Title: PA4564 (CreA protein), Pseudomonas aeruginosa [Q9HVM0]

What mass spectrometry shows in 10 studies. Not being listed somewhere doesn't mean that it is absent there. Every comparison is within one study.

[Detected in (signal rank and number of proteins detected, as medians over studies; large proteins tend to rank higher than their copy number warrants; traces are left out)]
  cultured cells (Pseudomonas aeruginosa with Pseudomonas phage WCHPA-P1) — no. 820 of 3400 (1 study)
  cultured cells — no. 1100 of 3000 (8 studies, middle half 1000 to 1300)
  cultured cells (Pseudomonas aeruginosa with Pseudomonas phage phiKZ) — no. 1100 of 3000 (2 studies, 840 to 1300)
  intracellular in epithelial cells (Pseudomonas aeruginosa with Homo sapiens) — no. 2200 of 4200 (1 study)

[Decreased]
  Pseudomonas aeruginosa cultured in LB medium to early stationary phase; oxaborole-resistant mutant 10 vs wild type: 1.6x (n=4)
  Pseudomonas aeruginosa cultured in LB medium to early stationary phase; oxaborole-resistant mutant 11 vs wild type: 2.5x (n=4)